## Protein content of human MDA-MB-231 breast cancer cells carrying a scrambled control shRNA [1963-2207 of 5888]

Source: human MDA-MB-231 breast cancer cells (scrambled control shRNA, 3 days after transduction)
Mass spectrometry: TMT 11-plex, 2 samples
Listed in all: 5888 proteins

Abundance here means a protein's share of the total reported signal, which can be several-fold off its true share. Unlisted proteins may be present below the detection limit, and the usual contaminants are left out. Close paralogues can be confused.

| Rank | Symbol | Protein id | Description | Abundance (ppm) |
| --- | --- | --- | --- | --- |
| 1963 | EPS15 | P42566 | Epidermal growth factor receptor substrate 15 | 110 |
| 1964 | RIGI | O95786 | Antiviral innate immune response receptor RIG-I | 110 |
| 1965 | GSTM3 | P21266 | Glutathione S-transferase Mu 3 | 110 |
| 1966 | TRAF2 | Q12933 | TNF receptor-associated factor 2 | 110 |
| 1967 | NUP62 | P37198 | Nuclear pore glycoprotein p62 | 110 |
| 1968 | ME2 | P23368 | NAD-dependent malic enzyme, mitochondrial | 110 |
| 1969 | DDX23 | Q9BUQ8 | Probable ATP-dependent RNA helicase DDX23 | 110 |
| 1970 | POGZ | Q7Z3K3 | Pogo transposable element with ZNF domain | 110 |
| 1971 | FAM3C | Q92520 | Protein FAM3C | 110 |
| 1972 | CTSA | P10619 | Lysosomal protective protein | 110 |
| 1973 | SUMF2 | Q8NBJ7 | Inactive C-alpha-formylglycine-generating enzyme 2 | 110 |
| 1974 | ATG3 | Q9NT62 | Ubiquitin-like-conjugating enzyme ATG3 | 110 |
| 1975 | ARHGAP21 | Q5T5U3 | Rho GTPase-activating protein 21 | 110 |
| 1976 | THUMPD1 | Q9NXG2 | THUMP domain-containing protein 1 | 110 |
| 1977 | ITSN2 | Q9NZM3 | Intersectin-2 | 110 |
| 1978 | NUP58 | Q9BVL2 | Nucleoporin p58/p45 | 110 |
| 1979 | ACP1 | P24666 | Low molecular weight phosphotyrosine protein phosphatase | 110 |
| 1980 | RANBP3 | Q9H6Z4 | Ran-binding protein 3 | 110 |
| 1981 | OCIAD1 | Q9NX40 | OCIA domain-containing protein 1 | 110 |
| 1982 | RRP9 | O43818 | U3 small nucleolar RNA-interacting protein 2 | 110 |
| 1983 | PPIE | Q9UNP9 | Peptidyl-prolyl cis-trans isomerase E | 110 |
| 1984 | DDX47 | Q9H0S4 | Probable ATP-dependent RNA helicase DDX47 | 110 |
| 1985 | ADNP | Q9H2P0 | Activity-dependent neuroprotector homeobox protein | 110 |
| 1986 | FAHD1 | Q6P587 | Oxaloacetate tautomerase FAHD1, mitochondrial | 110 |
| 1987 | PDXDC1 | Q6P996 | Pyridoxal-dependent decarboxylase domain-containing protein 1 | 110 |
| 1988 | ACSL1 | P33121 | Long-chain-fatty-acid--CoA ligase 1 | 110 |
| 1989 | TMA7 | Q9Y2S6 | Translation machinery-associated protein 7 | 110 |
| 1990 | VPS26A | O75436 | Vacuolar protein sorting-associated protein 26A | 110 |
| 1991 | H6PD | O95479 | GDH/6PGL endoplasmic bifunctional protein | 110 |
| 1992 | SPTLC2 | O15270 | Serine palmitoyltransferase 2 | 110 |
| 1993 | NUTF2 | P61970 | Nuclear transport factor 2 | 110 |
| 1994 | VPS28 | Q9UK41 | Vacuolar protein sorting-associated protein 28 homolog | 110 |
| 1995 | LSM3 | P62310 | U6 snRNA-associated Sm-like protein LSm3 | 110 |
| 1996 | SELENOF | O60613 | Selenoprotein F | 110 |
| 1997 | WDR82 | Q6UXN9 | WD repeat-containing protein 82 | 110 |
| 1998 | NIPSNAP3A | Q9UFN0 | Protein NipSnap homolog 3A | 110 |
| 1999 | ARGLU1 | Q9NWB6 | Arginine and glutamate-rich protein 1 | 110 |
| 2000 | NEK7 | Q8TDX7 | Serine/threonine-protein kinase Nek7 | 110 |
| 2001 | CHLSN | Q9BRJ6 | Protein cholesin | 110 |
| 2002 | DSG2 | Q14126 | Desmoglein-2 | 110 |
| 2003 | INPPL1 | O15357 | Phosphatidylinositol 3,4,5-trisphosphate 5-phosphatase 2 | 110 |
| 2004 | MRPL9 | Q9BYD2 | Large ribosomal subunit protein bL9m | 110 |
| 2005 | POFUT1 | Q9H488 | GDP-fucose protein O-fucosyltransferase 1 | 110 |
| 2006 | NUB1 | Q9Y5A7 | NEDD8 ultimate buster 1 | 110 |
| 2007 | TWF1 | Q12792 | Twinfilin-1 | 110 |
| 2008 | ARHGAP35 | Q9NRY4 | Rho GTPase-activating protein 35 | 110 |
| 2009 | GCC2 | Q8IWJ2 | GRIP and coiled-coil domain-containing protein 2 | 110 |
| 2010 | ELOA | Q14241 | Elongin-A | 110 |
| 2011 | GPHN | Q9NQX3 | Gephyrin | 110 |
| 2012 | RIPK1 | Q13546 | Receptor-interacting serine/threonine-protein kinase 1 | 110 |
| 2013 | PES1 | O00541 | Pescadillo homolog | 110 |
| 2014 | VRK1 | Q99986 | Serine/threonine-protein kinase VRK1 | 110 |
| 2015 | UBE2K | P61086 | Ubiquitin-conjugating enzyme E2 K | 110 |
| 2016 | NDUFA12 | Q9UI09 | NADH dehydrogenase [ubiquinone] 1 alpha subcomplex subunit 12 | 110 |
| 2017 | SFXN3 | Q9BWM7 | Sideroflexin-3 | 110 |
| 2018 | MYCBP | Q99417 | c-Myc-binding protein | 110 |
| 2019 | EHBP1L1 | Q8N3D4 | EH domain-binding protein 1-like protein 1 | 110 |
| 2020 | RICTOR | Q6R327 | Rapamycin-insensitive companion of mTOR | 110 |
| 2021 | MTA1 | Q13330 | Metastasis-associated protein MTA1 | 110 |
| 2022 | CLPP | Q16740 | ATP-dependent Clp protease proteolytic subunit, mitochondrial | 110 |
| 2023 | CSRP2 | Q16527 | Cysteine and glycine-rich protein 2 | 110 |
| 2024 | TIMM9 | Q9Y5J7 | Mitochondrial import inner membrane translocase subunit Tim9 | 110 |
| 2025 | ADPRS | Q9NX46 | ADP-ribosylhydrolase ARH3 | 110 |
| 2026 | HNRNPLL | Q8WVV9 | Heterogeneous nuclear ribonucleoprotein L-like | 110 |
| 2027 | CDKN2A | P42771 | Cyclin-dependent kinase inhibitor 2A | 110 |
| 2028 | CAV1 | Q03135 | Caveolin-1 | 110 |
| 2029 | NAE1 | Q13564 | NEDD8-activating enzyme E1 regulatory subunit | 110 |
| 2030 | OTUD4 | Q01804 | OTU domain-containing protein 4 | 110 |
| 2031 | UBE2Z | Q9H832 | Ubiquitin-conjugating enzyme E2 Z | 110 |
| 2032 | GPKOW | Q92917 | G-patch domain and KOW motifs-containing protein | 110 |
| 2033 | MTPN | P58546 | Myotrophin | 110 |
| 2034 | PTGES2 | Q9H7Z7 | Prostaglandin E synthase 2 | 110 |
| 2035 | ASH2L | Q9UBL3 | Set1/Ash2 histone methyltransferase complex subunit ASH2 | 110 |
| 2036 | IGFBP4 | P22692 | Insulin-like growth factor-binding protein 4 | 110 |
| 2037 | AAK1 | Q2M2I8 | AP2-associated protein kinase 1 | 110 |
| 2038 | PPME1 | Q9Y570 | Protein phosphatase methylesterase 1 | 110 |
| 2039 | FDXR | P22570 | NADPH:adrenodoxin oxidoreductase, mitochondrial | 110 |
| 2040 | ENOPH1 | Q9UHY7 | Enolase-phosphatase E1 | 110 |
| 2041 | UBXN4 | Q92575 | UBX domain-containing protein 4 | 110 |
| 2042 | TRMT5 | Q32P41 | tRNA (guanine(37)-N(1))-methyltransferase | 110 |
| 2043 | PRKACA | P17612 | cAMP-dependent protein kinase catalytic subunit alpha | 110 |
| 2044 | SNRPG | P62308 | Small nuclear ribonucleoprotein G | 110 |
| 2045 | CSK | P41240 | Tyrosine-protein kinase CSK | 110 |
| 2046 | AASDHPPT | Q9NRN7 | L-aminoadipate-semialdehyde dehydrogenase-phosphopantetheinyl transferase | 110 |
| 2047 | PODXL | O00592 | Podocalyxin | 110 |
| 2048 | ABI1 | Q8IZP0 | Abl interactor 1 | 110 |
| 2049 | BDH1 | Q02338 | D-beta-hydroxybutyrate dehydrogenase, mitochondrial | 110 |
| 2050 | KPNA4 | O00629 | Importin subunit alpha-3 | 110 |
| 2051 | PPP1R10 | Q96QC0 | Serine/threonine-protein phosphatase 1 regulatory subunit 10 | 110 |
| 2052 | PSME3IP1 | Q9GZU8 | PSME3-interacting protein | 110 |
| 2053 | FCHO2 | Q0JRZ9 | F-BAR domain only protein 2 | 110 |
| 2054 | ERCC6L | Q2NKX8 | DNA excision repair protein ERCC-6-like | 110 |
| 2055 | SUMO1 | P63165 | Small ubiquitin-related modifier 1 | 100 |
| 2056 | BUD31 | P41223 | Protein BUD31 homolog | 100 |
| 2057 | TLN2 | Q9Y4G6 | Talin-2 | 100 |
| 2058 | EEF1A2 | Q05639 | Elongation factor 1-alpha 2 | 100 |
| 2059 | NIPSNAP2 | O75323 | Protein NipSnap homolog 2 | 100 |
| 2060 | PUM1 | Q14671 | Pumilio homolog 1 | 100 |
| 2061 | GLRX | P35754 | Glutaredoxin-1 | 100 |
| 2062 | NUDT9 | Q9BW91 | ADP-ribose pyrophosphatase, mitochondrial | 100 |
| 2063 | TRMT1 | Q9NXH9 | tRNA (guanine(26)-N(2))-dimethyltransferase | 100 |
| 2064 | ERAP1 | Q9NZ08 | Endoplasmic reticulum aminopeptidase 1 | 100 |
| 2065 | MCCC1 | Q96RQ3 | Methylcrotonoyl-CoA carboxylase subunit alpha, mitochondrial | 100 |
| 2066 | VTA1 | Q9NP79 | Vacuolar protein sorting-associated protein VTA1 homolog | 100 |
| 2067 | VCPIP1 | Q96JH7 | Deubiquitinating protein VCPIP1 | 100 |
| 2068 | ADGRF5 | Q8IZF2 | Adhesion G protein-coupled receptor F5 | 100 |
| 2069 | NCOR2 | Q9Y618 | Nuclear receptor corepressor 2 | 100 |
| 2070 | MRM3 | Q9HC36 | rRNA methyltransferase 3, mitochondrial | 100 |
| 2071 | CPT2 | P23786 | Carnitine O-palmitoyltransferase 2, mitochondrial | 100 |
| 2072 | CZIB | Q9NWV4 | CXXC motif containing zinc binding protein | 100 |
| 2073 | SACM1L | Q9NTJ5 | Phosphatidylinositol-3-phosphatase SAC1 | 100 |
| 2074 | CCDC93 | Q567U6 | Coiled-coil domain-containing protein 93 | 100 |
| 2075 | PPP4R2 | Q9NY27 | Serine/threonine-protein phosphatase 4 regulatory subunit 2 | 100 |
| 2076 | KMT2A | Q03164 | Histone-lysine N-methyltransferase 2A | 100 |
| 2077 | TRIO | O75962 | Triple functional domain protein | 100 |
| 2078 | CERT1 | Q9Y5P4 | Ceramide transfer protein | 100 |
| 2079 | HMOX2 | P30519 | Heme oxygenase 2 | 100 |
| 2080 | RFC2 | P35250 | Replication factor C subunit 2 | 100 |
| 2081 | GATAD2B | Q8WXI9 | Transcriptional repressor p66-beta | 100 |
| 2082 | SLC25A11 | Q02978 | Mitochondrial 2-oxoglutarate/malate carrier protein | 100 |
| 2083 | RBM27 | Q9P2N5 | RNA-binding protein 27 | 100 |
| 2084 | ETHE1 | O95571 | Persulfide dioxygenase ETHE1, mitochondrial | 100 |
| 2085 | DIAPH2 | O60879 | Protein diaphanous homolog 2 | 100 |
| 2086 | RAB23 | Q9ULC3 | Ras-related protein Rab-23 | 100 |
| 2087 | NUF2 | Q9BZD4 | Kinetochore protein Nuf2 | 100 |
| 2088 | PGRMC1 | O00264 | Membrane-associated progesterone receptor component 1 | 100 |
| 2089 | XAB2 | Q9HCS7 | Pre-mRNA-splicing factor SYF1 | 100 |
| 2090 | NEK9 | Q8TD19 | Serine/threonine-protein kinase Nek9 | 100 |
| 2091 | DCTD | P32321 | Deoxycytidylate deaminase | 100 |
| 2092 | UBE3A | Q05086 | Ubiquitin-protein ligase E3A | 100 |
| 2093 | TRIM33 | Q9UPN9 | E3 ubiquitin-protein ligase TRIM33 | 100 |
| 2094 | S100A16 | Q96FQ6 | Protein S100-A16 | 100 |
| 2095 | DDX41 | Q9UJV9 | Probable ATP-dependent RNA helicase DDX41 | 100 |
| 2096 | ZMYND8 | Q9ULU4 | MYND-type zinc finger-containing chromatin reader ZMYND8 | 100 |
| 2097 | MTOR | P42345 | Serine/threonine-protein kinase mTOR | 100 |
| 2098 | USP47 | Q96K76 | Ubiquitin carboxyl-terminal hydrolase 47 | 100 |
| 2099 | CYC1 | P08574 | Cytochrome c1, heme protein, mitochondrial | 100 |
| 2100 | GSK3B | P49841 | Glycogen synthase kinase-3 beta | 100 |
| 2101 | CPSF3 | Q9UKF6 | Cleavage and polyadenylation specificity factor subunit 3 | 100 |
| 2102 | NUDCD3 | Q8IVD9 | NudC domain-containing protein 3 | 100 |
| 2103 | EMD | P50402 | Emerin | 100 |
| 2104 | CUL4A | Q13619 | Cullin-4A | 100 |
| 2105 | UBE2I | P63279 | SUMO-conjugating enzyme UBC9 | 100 |
| 2106 | TSNAX | Q99598 | Translin-associated protein X | 100 |
| 2107 | PHLDA1 | Q8WV24 | Pleckstrin homology-like domain family A member 1 | 100 |
| 2108 | CFDP1 | Q9UEE9 | Craniofacial development protein 1 | 100 |
| 2109 | RRP15 | Q9Y3B9 | RRP15-like protein | 100 |
| 2110 | SUCLG1 | P53597 | Succinate--CoA ligase [ADP/GDP-forming] subunit alpha, mitochondrial | 100 |
| 2111 | GCLM | P48507 | Glutamate--cysteine ligase regulatory subunit | 100 |
| 2112 | ITGB6 | P18564 | Integrin beta-6 | 100 |
| 2113 | SRA1 | Q9HD15 | Steroid receptor RNA activator 1 | 100 |
| 2114 | TNRC6B | Q9UPQ9 | Trinucleotide repeat-containing gene 6B protein | 100 |
| 2115 | ERCC3 | P19447 | General transcription and DNA repair factor IIH helicase/translocase subunit XPB | 100 |
| 2116 | HAT1 | O14929 | Histone acetyltransferase type B catalytic subunit | 100 |
| 2117 | USP9X | Q93008 | Ubiquitin carboxyl-terminal hydrolase 9X | 100 |
| 2118 | HECTD1 | Q9ULT8 | E3 ubiquitin-protein ligase HECTD1 | 100 |
| 2119 | SPC25 | Q9HBM1 | Kinetochore protein Spc25 | 100 |
| 2120 | NOL7 | Q9UMY1 | U3 small nucleolar RNA-associated protein NOL7 | 100 |
| 2121 | CD274 | Q9NZQ7 | Programmed cell death 1 ligand 1 | 100 |
| 2122 | PLS1 | Q14651 | Plastin-1 | 100 |
| 2123 | GNE | Q9Y223 | Bifunctional UDP-N-acetylglucosamine 2-epimerase/N-acetylmannosamine kinase | 100 |
| 2124 | NCLN | Q969V3 | BOS complex subunit NCLN | 100 |
| 2125 | AP1G1 | O43747 | AP-1 complex subunit gamma-1 | 100 |
| 2126 | DRG2 | P55039 | Developmentally-regulated GTP-binding protein 2 | 100 |
| 2127 | H2BC26 | Q8N257 | Histone H2B type 3-B | 100 |
| 2128 | FKBP9 | O95302 | Peptidyl-prolyl cis-trans isomerase FKBP9 | 100 |
| 2129 | TBC1D2 | Q9BYX2 | TBC1 domain family member 2A | 100 |
| 2130 | BTF3L4 | Q96K17 | Transcription factor BTF3 homolog 4 | 100 |
| 2131 | CCAR1 | Q8IX12 | Cell division cycle and apoptosis regulator protein 1 | 100 |
| 2132 | SMARCA4 | P51532 | SWI/SNF-related matrix-associated actin-dependent regulator of chromatin subfamily A member 4 | 100 |
| 2133 | SMAD3 | P84022 | Mothers against decapentaplegic homolog 3 | 99 |
| 2134 | RBMS2 | Q15434 | RNA-binding motif, single-stranded-interacting protein 2 | 99 |
| 2135 | ZFAND1 | Q8TCF1 | AN1-type zinc finger protein 1 | 99 |
| 2136 | BAZ1A | Q9NRL2 | Bromodomain adjacent to zinc finger domain protein 1A | 99 |
| 2137 | HIBADH | P31937 | 3-hydroxyisobutyrate dehydrogenase, mitochondrial | 99 |
| 2138 | RAB18 | Q9NP72 | Ras-related protein Rab-18 | 99 |
| 2139 | TAOK1 | Q7L7X3 | Serine/threonine-protein kinase TAO1 | 99 |
| 2140 | RPS6KA1 | Q15418 | Ribosomal protein S6 kinase alpha-1 | 99 |
| 2141 | MVD | P53602 | Diphosphomevalonate decarboxylase | 99 |
| 2142 | RAP2B | P61225 | Ras-related protein Rap-2b | 99 |
| 2143 | PXDN | Q92626 | Peroxidasin homolog | 99 |
| 2144 | IDH3G | P51553 | Isocitrate dehydrogenase [NAD] subunit gamma, mitochondrial | 99 |
| 2145 | UBE2O | Q9C0C9 | (E3-independent) E2 ubiquitin-conjugating enzyme | 99 |
| 2146 | COPS6 | Q7L5N1 | COP9 signalosome complex subunit 6 | 99 |
| 2147 | STAMBPL1 | Q96FJ0 | AMSH-like protease | 99 |
| 2148 | XRCC1 | P18887 | DNA repair protein XRCC1 | 99 |
| 2149 | DDX54 | Q8TDD1 | ATP-dependent RNA helicase DDX54 | 99 |
| 2150 | WDR36 | Q8NI36 | WD repeat-containing protein 36 | 98 |
| 2151 | TSFM | P43897 | Elongation factor Ts, mitochondrial | 98 |
| 2152 | MLEC | Q14165 | Malectin | 98 |
| 2153 | ZRANB2 | O95218 | Zinc finger Ran-binding domain-containing protein 2 | 98 |
| 2154 | ATP6V1C1 | P21283 | V-type proton ATPase subunit C 1 | 98 |
| 2155 | CYB5R1 | Q9UHQ9 | NADH-cytochrome b5 reductase 1 | 98 |
| 2156 | RPIA | P49247 | Ribose-5-phosphate isomerase | 98 |
| 2157 | GPX4 | P36969 | Phospholipid hydroperoxide glutathione peroxidase GPX4 | 98 |
| 2158 | EXOSC6 | Q5RKV6 | Exosome complex component MTR3 | 98 |
| 2159 | CLASP1 | Q7Z460 | CLIP-associating protein 1 | 98 |
| 2160 | GTF2B | Q00403 | Transcription initiation factor IIB | 98 |
| 2161 | JAK1 | P23458 | Tyrosine-protein kinase JAK1 | 98 |
| 2162 | RRP1 | P56182 | Ribosomal RNA processing protein 1 homolog A | 98 |
| 2163 | CDKAL1 | Q5VV42 | Threonylcarbamoyladenosine tRNA methylthiotransferase | 98 |
| 2164 | SRPRB | Q9Y5M8 | Signal recognition particle receptor subunit beta | 98 |
| 2165 | ARL2 | P36404 | ADP-ribosylation factor-like protein 2 | 98 |
| 2166 | ADD1 | P35611 | Alpha-adducin | 98 |
| 2167 | ITPA | Q9BY32 | Inosine triphosphate pyrophosphatase | 97 |
| 2168 | PRKRA | O75569 | Interferon-inducible double-stranded RNA-dependent protein kinase activator A | 97 |
| 2169 | LMCD1 | Q9NZU5 | LIM and cysteine-rich domains protein 1 | 97 |
| 2170 | NCOR1 | O75376 | Nuclear receptor corepressor 1 | 97 |
| 2171 | QDPR | P09417 | Dihydropteridine reductase | 97 |
| 2172 | MYG1 | Q9HB07 | MYG1 exonuclease | 97 |
| 2173 | CIAO1 | O76071 | Probable cytosolic iron-sulfur protein assembly protein CIAO1 | 97 |
| 2174 | CASP8 | Q14790 | Caspase-8 | 97 |
| 2175 | H2AJ | Q9BTM1 | Histone H2A.J | 97 |
| 2176 | ANKHD1 | Q8IWZ3 | Ankyrin repeat and KH domain-containing protein 1 | 97 |
| 2177 | CNOT2 | Q9NZN8 | CCR4-NOT transcription complex subunit 2 | 97 |
| 2178 | POLR1G | O15446 | DNA-directed RNA polymerase I subunit RPA34 | 96 |
| 2179 | GIT1 | Q9Y2X7 | ARF GTPase-activating protein GIT1 | 96 |
| 2180 | NDUFB6 | O95139 | NADH dehydrogenase [ubiquinone] 1 beta subcomplex subunit 6 | 96 |
| 2181 | CALCOCO2 | Q13137 | Calcium-binding and coiled-coil domain-containing protein 2 | 96 |
| 2182 | NOP10 | Q9NPE3 | H/ACA ribonucleoprotein complex subunit 3 | 96 |
| 2183 | MBD2 | Q9UBB5 | Methyl-CpG-binding domain protein 2 | 96 |
| 2184 | NFXL1 | Q6ZNB6 | NF-X1-type zinc finger protein NFXL1 | 96 |
| 2185 | PPIP5K2 | O43314 | Inositol hexakisphosphate and diphosphoinositol-pentakisphosphate kinase 2 | 96 |
| 2186 | ADIRF | Q15847 | Adipogenesis regulatory factor | 96 |
| 2187 | METAP1 | P53582 | Methionine aminopeptidase 1 | 96 |
| 2188 | ITGA5 | P08648 | Integrin alpha-5 | 96 |
| 2189 | COX6B1 | P14854 | Cytochrome c oxidase subunit 6B1 | 96 |
| 2190 | IGFBP7 | Q16270 | Insulin-like growth factor-binding protein 7 | 96 |
| 2191 | CTSL | P07711 | Procathepsin L | 96 |
| 2192 | CASP9 | P55211 | Caspase-9 | 96 |
| 2193 | RPA2 | P15927 | Replication protein A 32 kDa subunit | 96 |
| 2194 | PANK4 | Q9NVE7 | 4'-phosphopantetheine phosphatase | 96 |
| 2195 | ZC3H7B | Q9UGR2 | Zinc finger CCCH domain-containing protein 7B | 95 |
| 2196 | DYNLL1 | P63167 | Dynein light chain 1, cytoplasmic | 95 |
| 2197 | TUBGCP3 | Q96CW5 | Gamma-tubulin complex component 3 | 95 |
| 2198 | MRPL44 | Q9H9J2 | Large ribosomal subunit protein mL44 | 95 |
| 2199 | UIMC1 | Q96RL1 | BRCA1-A complex subunit RAP80 | 95 |
| 2200 | CRAT | P43155 | Carnitine O-acetyltransferase | 95 |
| 2201 | CNOT1 | A5YKK6 | CCR4-NOT transcription complex subunit 1 | 95 |
| 2202 | ANKLE2 | Q86XL3 | Ankyrin repeat and LEM domain-containing protein 2 | 95 |
| 2203 | ARRB1 | P49407 | Beta-arrestin-1 | 95 |
| 2204 | ZMPSTE24 | O75844 | CAAX prenyl protease 1 homolog | 95 |
| 2205 | IFT74 | Q96LB3 | Intraflagellar transport protein 74 homolog | 95 |
| 2206 | PPP1CB | P62140 | Serine/threonine-protein phosphatase PP1-beta catalytic subunit | 95 |
| 2207 | EXOC1 | Q9NV70 | Exocyst complex component 1 | 95 |